== Rattus norvegicus Lsm12 LSM12 homolog ==

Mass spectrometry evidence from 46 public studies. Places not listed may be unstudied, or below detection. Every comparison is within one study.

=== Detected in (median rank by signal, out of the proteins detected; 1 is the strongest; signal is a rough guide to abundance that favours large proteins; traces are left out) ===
* heart primordium | no. 1000 of 7200 (1 study)
* INS-1E cells | no. 1500 of 10000 (1 study)
* primitive heart tube | no. 1300 of 7100 (1 study)
* cultured neuronal cells | no. 1400 of 6300 (1 study)
* spermatids | no. 1200 of 4200 (1 study)
* atrial cardiomyocytes | no. 1300 of 4400 (1 study)
* spermatocytes | no. 1300 of 4300 (1 study)
* bone marrow mesenchymal stromal cells | no. 1900 of 7300 (1 study)
* thymus | no. 1400 of 3800 (1 study)
* testis | no. 1500 of 4400 (2 studies, 1100 to 1900)
* INS-1 cells | no. 1800 of 5000 (1 study)
* RCS cells | no. 1600 of 3400 (1 study)
* skeletal muscle | no. 1600 of 3400 (1 study)
* submandibular gland | no. 1900 of 4700 (1 study)
* heart left ventricle | no. 1600 of 3000 (2 studies, 1400 to 1700)
* trigeminal ganglion | no. 2100 of 4800 (1 study)
* kidney | no. 2400 of 6500 (2 studies, 1800 to 3100)
* oligodendrocyte precursor cells | no. 1800 of 3400 (1 study)
* cerebellum molecular layer | no. 2300 of 5100 (1 study)
* hippocampus | no. 2500 of 5600 (5 studies, 2100 to 3900)
* cerebral cortex | no. 2100 of 3900 (1 study)
* cerebellar white matter | no. 2400 of 4900 (1 study)
* PC12 cells | no. 2100 of 3700 (2 studies, 1900 to 2400)
* liver | no. 2200 of 4100 (3 studies, 1700 to 2300)
* Sertoli cells | no. 2400 of 4400 (1 study)
* cardiomyocytes | no. 2700 of 4700 (2 studies, 1500 to 3800)
* R28 cells | no. 2500 of 4200 (1 study)
* heart | no. 2600 of 4500 (4 studies, 1900 to 4100)
* astrocytes | no. 2400 of 3700 (1 study)
* NR8383 cells | no. 3200 of 6000 (1 study)
* neurointermediate lobe of pituitary | no. 3600 of 7400 (2 studies, 2600 to 4600)
* right atrium | no. 3500 of 5700 (1 study)
* medial amygdala | no. 3100 of 4500 (1 study)
* left ventricle | no. 3400 of 5400 (1 study)
* right ventricle | no. 3500 of 5300 (1 study)
* frontal cortex | no. 3600 of 5800 (2 studies, 2600 to 4600)
* left atrium | no. 3700 of 5600 (1 study)
* lung | no. 4600 of 7600 (2 studies, 2200 to 7000)

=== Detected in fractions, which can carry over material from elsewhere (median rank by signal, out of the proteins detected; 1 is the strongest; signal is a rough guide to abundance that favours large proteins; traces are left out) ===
* INS-1E cells, membranes | no. 1200 of 9300 (1 study)
* INS-1E cells, cytoplasm | no. 1200 of 6800 (1 study)
* INS-1E cells, nucleus | no. 1700 of 9300 (1 study)

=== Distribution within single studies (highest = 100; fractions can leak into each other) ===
* testis 100, kidney 57, skeletal muscle 54, lung 37

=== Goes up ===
* 7-day myotubes vs undifferentiated myoblasts — membrane-enriched fraction of rat L6 myoblast cell line differentiated into myotubes — 1.5× (n=3)

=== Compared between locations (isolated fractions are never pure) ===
* lung vs kidney — Rattus norvegicus — 1.7× lower (n=4)
* testis vs kidney — Rattus norvegicus — 1.8× higher (n=4)